**Uncharacterized protein (23687502), Aedes aegypti**

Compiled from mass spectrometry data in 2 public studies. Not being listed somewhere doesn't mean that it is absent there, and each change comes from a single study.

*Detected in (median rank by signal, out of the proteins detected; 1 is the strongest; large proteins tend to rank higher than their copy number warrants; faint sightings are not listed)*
• Aag-2 cells (Aedes aegypti with Chikungunya virus); #300 of 1300 (1 study)
• Aag-2 cells; #340 of 1400 (1 study)
• testis (Aedes aegypti with Wolbachia pipientis); #1600 of 2400 (1 study)